Title: Polar metabolites in serum of pregnant E12.5 mice after saline injection (HILIC positive mode)

Serum was collected from pregnant mice at gestational day 12.5, three hours after an intraperitoneal saline injection that served as the control for polyI:C-induced maternal immune activation. Metabolites were extracted in 80% methanol and profiled by HILIC with positive-mode Orbitrap mass spectrometry.

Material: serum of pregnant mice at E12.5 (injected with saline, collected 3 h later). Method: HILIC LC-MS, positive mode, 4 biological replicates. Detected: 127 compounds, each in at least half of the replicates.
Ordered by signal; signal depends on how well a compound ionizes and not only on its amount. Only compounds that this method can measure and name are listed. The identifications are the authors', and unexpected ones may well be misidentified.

Creatine; Betaine; CAR 2:0; Carnitine; Glutamine; Pyroglutamic acid; Proline; Choline; Hypoxanthine; Phenylalanine; Lysine; Methionine sulfoxide; Stachydrine; Histidine.
Valine; Pipecolic acid; Glycerophosphocholine; Leucine; Homoarginine; trans-3-Indoleacrylic acid; Creatinine; Taurine; CAR 4:0; Citrulline; Tryptophan; Isoleucine; N6-Methyllysine; 4-Methyleneglutamine.
4-Aminobenzoic acid; Nicotinamide; Threonine; CAR 3:0; Alanine; N2-Acetylornithine; SM 34:1;O2; Phosphocholine; Dimethylglycine; Tyrosine; Thymine; 1-Methylhistidine; Pantothenic acid; Dimethylarginine.
gamma-Glu-Gln; Deoxycarnitine; N1-Methyl-2-pyridone-5-carboxamide; 3-Methylhistidine; N6,N6,N6-Trimethyllysine; 4-Guanidinobutanoic acid; 4-(Methylthio)-2-oxobutyric acid; Cysteine-glutathione disulfide; Ornithine; 3-Ureidopropionic acid; 1-Amino-2-propanol; Glutathione disulfide; Guanidoacetic acid; Prolylleucine.
Inosine; Vinylglycine; N-Acetyllysine; LPC 16:1; 2-Hydroxycinnamic acid; Cystine; Homocitrulline; N-Benzylformamide; Tilarginine; CAR 5:0; Cytidine; Prolinamide; Lysine lactam; 5-Guanidinovaleric acid.
Thiamine; Serine; Imidazoleacetic acid riboside; Pro-Hyp; Asparagine; Sarcosine; Deoxycytidine; N-Acetylglutamine; 1-Methyladenosine; 4-Hydroxybenzaldehyde; 1-Carbapenem-3-carboxylic acid; S-Adenosylmethionine; Ophthalmic acid; Kynurenine.
Guanidinosuccinic acid; Ala-Leu; 2,6-Diaminopimelic acid; Benzoxazolone; Methionine; Coumarin; Riboflavin; 7-Methylguanosine; N-Acetylarginine; 2-Formylphenylformamide; AMP; Aspartic acid; Formiminoglutamic acid; 4-Pyridoxic acid.
N,N-Dimethylarginine; Xanthosine; Dihydroanticapsin; Guanosine; S-Adenosylhomocysteine; Guanine; Uracil; Glycerol 3-phosphate; Phosphoethanolamine; Argininosuccinic acid; Thiamine monophosphate; N-Acetylasparagine; Glycine; Xanthine.
GMP; ADP-ribose; Succinyladenosine; 3-Phosphoglyceric acid; Saccharopine; Cystathionine; Glucose 6-phosphate; 5,10-Methylenetetrahydrofolic acid; Coenzyme A; Citric acid; Glycerophosphoinositol; Hexose phosphate; IMP; CMP.
Phosphoenolpyruvic acid.

Creatine and betaine give the strongest signals. Acetylcarnitine (CAR 2:0), carnitine, glutamine and pyroglutamic acid follow, a typical circulating pattern of osmolytes, carnitines and amino acids.